**Proteome of human B-cell acute lymphoblastic leukemia cells (PDX model 2) recovered from mouse bone marrow after isotype control antibody [1-457 of 1828]**

Cells from a second patient with B-cell acute lymphoblastic leukemia were propagated as a xenograft in immunodeficient NSG mice that received an isotype control antibody, the comparison for an agonist antibody against the B-cell activating receptor CD40. Human leukemic cells were isolated from the bone marrow at day 35 with magnetic beads against human CD45. The database search included both species, and only human-assigned proteins are listed.

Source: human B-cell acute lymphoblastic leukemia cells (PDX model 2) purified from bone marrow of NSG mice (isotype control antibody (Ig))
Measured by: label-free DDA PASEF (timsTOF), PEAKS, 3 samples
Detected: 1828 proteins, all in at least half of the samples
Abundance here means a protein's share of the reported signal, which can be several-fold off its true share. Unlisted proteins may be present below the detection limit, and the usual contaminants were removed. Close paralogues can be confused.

| symbol | amount (ppm) |
| --- | --- |
| GAPDH | 25000 |
| HNRNPA1 | 20000 |
| ENO1 | 15000 |
| HNRNPK | 15000 |
| NCL | 13000 |
| PFN1 | 9600 |
| PKM | 9300 |
| NONO | 9000 |
| RPS19 | 8700 |
| CCT3 | 8500 |
| RACK1 | 8500 |
| YWHAE | 8400 |
| MDH2 | 8400 |
| RPL7A | 8100 |
| PPIA | 8000 |
| PRKDC | 7900 |
| MZB1 | 7900 |
| PRDX1 | 7700 |
| FABP5 | 7600 |
| HSPD1 | 6800 |
| TKT | 6800 |
| ALDOA | 6700 |
| ARHGDIB | 6400 |
| HMGB2 | 6300 |
| LDHA | 6000 |
| HNRNPA3 | 5800 |
| XRCC6 | 5700 |
| GSTP1 | 5700 |
| TRIM28 | 5000 |
| MCM2 | 5000 |
| RPS18 | 4900 |
| MIF | 4900 |
| PCBP1 | 4800 |
| SET | 4800 |
| RPS12 | 4500 |
| GPI | 4500 |
| CORO1A | 4400 |
| HSPE1 | 4400 |
| PPA1 | 4300 |
| NAP1L1 | 4300 |
| CCT7 | 4200 |
| SOD1 | 4100 |
| PEBP1 | 4000 |
| STIP1 | 4000 |
| EIF3A | 4000 |
| FASN | 3900 |
| TPI1 | 3900 |
| ERH | 3800 |
| MYH9 | 3800 |
| LRPPRC | 3700 |
| ILF3 | 3700 |
| PGK1 | 3600 |
| HNRNPM | 3600 |
| HNRNPH1 | 3500 |
| SF3B3 | 3500 |
| TMSB10 | 3400 |
| ATIC | 3400 |
| EZR | 3400 |
| CCT5 | 3400 |
| RPS25 | 3400 |
| RPS16 | 3300 |
| HNRNPU | 3300 |
| GDI2 | 3300 |
| PRDX2 | 3300 |
| SRSF3 | 3200 |
| ANP32A | 3100 |
| YWHAG | 3100 |
| RPS9 | 3100 |
| MTHFD1 | 3000 |
| PAICS | 3000 |
| TBCA | 3000 |
| RPLP0P6 | 3000 |
| CBX3 | 2900 |
| PFAS | 2800 |
| SNRNP200 | 2800 |
| RPL18 | 2800 |
| HNRNPR | 2700 |
| MYL6 | 2700 |
| RPS13 | 2700 |
| SNRPD3 | 2700 |
| CCT8 | 2700 |
| KPNB1 | 2600 |
| LDHB | 2600 |
| RPL22 | 2600 |
| FKBP1A | 2500 |
| RPL24 | 2500 |
| RPL37A | 2500 |
| STMN1 | 2500 |
| GANAB | 2400 |
| PRPF8 | 2400 |
| RCC2 | 2400 |
| SF3B2 | 2300 |
| DHX9 | 2300 |
| RBM3 | 2300 |
| RPS14 | 2300 |
| SGTA | 2300 |
| PDIA3 | 2300 |
| RPL31 | 2200 |
| ATP5F1B | 2200 |
| DHX15 | 2200 |
| RCSD1 | 2200 |
| RAB11A | 2200 |
| EPRS1 | 2100 |
| RPS21 | 2100 |
| RPL6 | 2100 |
| HNRNPDL | 2100 |
| PHB2 | 2100 |
| FUS | 2100 |
| SPTAN1 | 2000 |
| DAZAP1 | 2000 |
| PTBP1 | 2000 |
| AARS1 | 2000 |
| DUT | 2000 |
| LBR | 2000 |
| EIF3I | 2000 |
| SSB | 2000 |
| H4C1 | 1900 |
| CANX | 1900 |
| RPL34 | 1900 |
| LMNB1 | 1900 |
| SRSF7 | 1900 |
| PLCG2 | 1900 |
| PCNA | 1900 |
| ANP32E | 1900 |
| RPL14 | 1900 |
| TAGLN2 | 1900 |
| PRDX6 | 1900 |
| EIF3CL | 1800 |
| RPL21 | 1800 |
| GART | 1800 |
| RPL7 | 1800 |
| PPP2R1A | 1800 |
| NUMA1 | 1800 |
| RPL3 | 1800 |
| RPS23 | 1700 |
| MCM7 | 1700 |
| H1-2 | 1700 |
| SHMT2 | 1700 |
| H1-10 | 1700 |
| RPL32 | 1700 |
| CCT2 | 1700 |
| H1-5 | 1600 |
| HADHA | 1600 |
| RPLP2 | 1600 |
| IARS1 | 1600 |
| HINT1 | 1600 |
| H1-3 | 1600 |
| FH | 1600 |
| CS | 1600 |
| YARS1 | 1600 |
| PSMA5 | 1600 |
| EHD1 | 1500 |
| SUPT16H | 1500 |
| RPS28 | 1500 |
| CCAR2 | 1500 |
| CACYBP | 1500 |
| SPTBN1 | 1500 |
| YWHAZ | 1500 |
| G3BP1 | 1500 |
| HNRNPH3 | 1500 |
| WDR1 | 1500 |
| SRP9 | 1500 |
| SRP14 | 1500 |
| SND1 | 1500 |
| EEF2 | 1500 |
| EEF1D | 1500 |
| PDLIM1 | 1500 |
| PSMA3 | 1400 |
| DDX1 | 1400 |
| PRKCSH | 1400 |
| UPF1 | 1400 |
| PGAM2 | 1400 |
| RPL35A | 1400 |
| RPL29 | 1400 |
| RPL4 | 1400 |
| EIF3D | 1400 |
| PTPRC | 1300 |
| HNRNPAB | 1300 |
| CNDP2 | 1300 |
| PDCD4 | 1300 |
| UBA2 | 1300 |
| FKBP4 | 1300 |
| TPD52 | 1300 |
| RTCB | 1300 |
| SF3A3 | 1300 |
| GOT2 | 1300 |
| MCM5 | 1300 |
| EIF3L | 1300 |
| RPL13 | 1300 |
| AHCY | 1200 |
| VARS1 | 1200 |
| SARNP | 1200 |
| RAB7A | 1200 |
| RPL28 | 1200 |
| HLA-DRA | 1200 |
| U2AF2 | 1200 |
| CCT6A | 1200 |
| GARS1 | 1200 |
| PSMB1 | 1200 |
| EWSR1 | 1200 |
| CIRBP | 1200 |
| DNMT1 | 1200 |
| RPS10P5 | 1200 |
| SNRPN | 1200 |
| RPLP1 | 1200 |
| EIF3E | 1200 |
| SEPTIN6 | 1100 |
| BTF3 | 1100 |
| TAF15 | 1100 |
| RALY | 1100 |
| CSNK2A3 | 1100 |
| PNP | 1100 |
| FARSB | 1100 |
| ATP5PD | 1100 |
| HSP90AB2P | 1100 |
| RPS24 | 1100 |
| ABCE1 | 1100 |
| PTGES3 | 1100 |
| NUDC | 1100 |
| TUFM | 1100 |
| DARS1 | 1100 |
| RPS27A | 1100 |
| CD74 | 1100 |
| KARS1 | 1100 |
| CD9 | 1100 |
| MAPRE1 | 1000 |
| OTUB1 | 1000 |
| ATP5F1C | 1000 |
| PRDX3 | 1000 |
| COX6B1 | 1000 |
| SF1 | 1000 |
| TCP1 | 1000 |
| PSMD2 | 1000 |
| HSPA9 | 1000 |
| TALDO1 | 1000 |
| RPS15 | 1000 |
| BCLAF1 | 990 |
| PSMC4 | 990 |
| ACADM | 990 |
| RPL27A | 990 |
| EEF1G | 980 |
| COPA | 980 |
| MCM6 | 970 |
| HSP90B1 | 970 |
| MCM3 | 970 |
| EIF3F | 960 |
| PSMD11 | 950 |
| RPL5 | 940 |
| SNRPD1 | 940 |
| DBNL | 930 |
| HMGB3 | 920 |
| VDAC1 | 920 |
| PSMC6 | 920 |
| SSRP1 | 910 |
| MSH6 | 910 |
| SEPTIN9 | 900 |
| C1QBP | 900 |
| CD38 | 890 |
| AKAP12 | 890 |
| USP7 | 890 |
| XPO1 | 880 |
| STRAP | 880 |
| ACAT1 | 870 |
| HNRNPA0 | 860 |
| TCL1A | 860 |
| TRAP1 | 850 |
| HCLS1 | 850 |
| SLC25A6 | 840 |
| IMPDH2 | 840 |
| PSMC2 | 840 |
| SLIRP | 840 |
| TMPO | 830 |
| TPP2 | 830 |
| SLC25A3 | 820 |
| LARS1 | 820 |
| RPS26P11 | 820 |
| GMFG | 810 |
| ERP29 | 810 |
| NUDT5 | 800 |
| PLIN3 | 800 |
| PRPF6 | 800 |
| ATP6V1A | 790 |
| LSP1 | 790 |
| SNRPF | 790 |
| SARS1 | 790 |
| HNRNPL | 790 |
| RBM39 | 780 |
| MCM4 | 780 |
| MDH1 | 780 |
| QARS1 | 770 |
| XRN2 | 770 |
| MSH2 | 770 |
| ADSS2 | 770 |
| SDHA | 760 |
| YWHAB | 760 |
| SEC22B | 760 |
| GMPS | 760 |
| PTMA | 750 |
| FARSA | 750 |
| APBB1IP | 750 |
| FERMT3 | 740 |
| PSPC1 | 740 |
| REXO2 | 740 |
| AHSA1 | 740 |
| ATP5PO | 730 |
| CALR | 730 |
| CAD | 730 |
| PSMC1 | 720 |
| ECH1 | 720 |
| HSPA4 | 720 |
| TTLL12 | 720 |
| COX5B | 710 |
| CLIC1 | 710 |
| FAU | 710 |
| EIF4A3 | 710 |
| NSFL1C | 700 |
| CAPZA1 | 700 |
| PDCD6IP | 700 |
| HNRNPD | 700 |
| PSMC3 | 700 |
| RPL13AP3 | 690 |
| ARPC4 | 690 |
| DLD | 690 |
| ACAA2 | 670 |
| SMC1A | 670 |
| PPP1CA | 670 |
| SYK | 670 |
| PDIA4 | 670 |
| BOLA2 | 660 |
| LMNB2 | 650 |
| TPR | 650 |
| NUTF2 | 650 |
| FDPS | 650 |
| PSMD1 | 650 |
| PFKL | 640 |
| MYH10 | 640 |
| PRPF19 | 640 |
| TLN1 | 640 |
| COX4I1 | 640 |
| KHDRBS1 | 640 |
| ANP32B | 640 |
| SFPQ | 640 |
| IMMT | 640 |
| PARK7 | 630 |
| TFAM | 630 |
| GLO1 | 620 |
| IQGAP1 | 620 |
| CCT4 | 610 |
| UCHL1 | 610 |
| ELOC | 610 |
| MARCKSL1 | 600 |
| PSMA4 | 600 |
| BSG | 600 |
| PSME1 | 600 |
| PPAT | 590 |
| PTPN1 | 590 |
| UQCRC1 | 590 |
| PLCG1 | 590 |
| NME2 | 590 |
| TXNDC17 | 580 |
| HSP90AA5P | 580 |
| LAP3 | 580 |
| HSPH1 | 580 |
| TUBA1C | 570 |
| NUP160 | 570 |
| RPN1 | 570 |
| LTA4H | 570 |
| PTPRCAP | 570 |
| KHSRP | 560 |
| AK2 | 560 |
| RPL10 | 560 |
| SLC3A2 | 560 |
| ACP1 | 550 |
| EEF1A1 | 550 |
| PGD | 550 |
| GLS | 550 |
| PGLS | 550 |
| LIMD2 | 550 |
| MAPK1 | 550 |
| SMC4 | 550 |
| NPM1 | 540 |
| RAE1 | 540 |
| BAZ1B | 540 |
| ACOT7 | 540 |
| COX5A | 540 |
| OXCT1 | 530 |
| SRSF9 | 530 |
| ADAR | 530 |
| ELAVL1 | 530 |
| MAT2B | 530 |
| MAP2K3 | 530 |
| PAK2 | 530 |
| PFDN1 | 530 |
| MTPN | 520 |
| HNRNPUL2 | 520 |
| DEK | 520 |
| HSPA5 | 520 |
| EIF5B | 520 |
| NME1 | 520 |
| ARPC2 | 520 |
| ESYT1 | 520 |
| SNRPA | 520 |
| MTREX | 520 |
| CSDE1 | 520 |
| APRT | 510 |
| PDIA6 | 510 |
| APEX1 | 510 |
| ME2 | 510 |
| TXNDC5 | 510 |
| DIS3 | 510 |
| HADH | 500 |
| RAD50 | 500 |
| PA2G4 | 500 |
| PSME2 | 500 |
| PDCD5 | 500 |
| SUCLG2 | 500 |
| GBE1 | 500 |
| TXN | 500 |
| EDF1 | 500 |
| COPB2 | 500 |
| ACIN1 | 500 |
| DDX21 | 500 |
| HADHB | 500 |
| SAE1 | 490 |
| NUP210 | 490 |
| HSD17B10 | 490 |
| RANGAP1 | 490 |
| PRPF31 | 490 |
| UBE2NL | 480 |
| AKR7A2 | 480 |
| DDB1 | 480 |
| FEN1 | 480 |
| ANXA11 | 480 |
| SNRPC | 470 |
| COX6C | 470 |
| WDR77 | 470 |
| ALDH9A1 | 470 |
| CDC5L | 470 |
| PAFAH1B1 | 470 |
| PAFAH1B3 | 470 |
| ARHGDIA | 460 |
| UQCRC2 | 460 |
| SFXN1 | 460 |
| DNAJC7 | 460 |
| PFDN6 | 460 |
| RUVBL2 | 460 |
| RPS3 | 450 |
| SRRM2 | 450 |
| IDH2 | 450 |
| ACO2 | 450 |
| PFDN5 | 450 |
| TRA2A | 450 |
| PRPF3 | 450 |
| SMU1 | 450 |
| PMPCB | 450 |
| TXNRD1 | 450 |
| EIF2S2 | 450 |

The top is dominated by glycolytic enzymes, RNA-binding hnRNPs, chaperones and ribosomal proteins, typical of fast-growing leukemic blasts. B-lineage and lymphoid proteins such as MZB1, ARHGDIB and CORO1A rank high. Proteins identical in sequence between mouse and human may be missing or mis-assigned, so a contribution from residual mouse marrow cells cannot be ruled out. The three replicates are separate mice engrafted with cells from one patient, not three patients.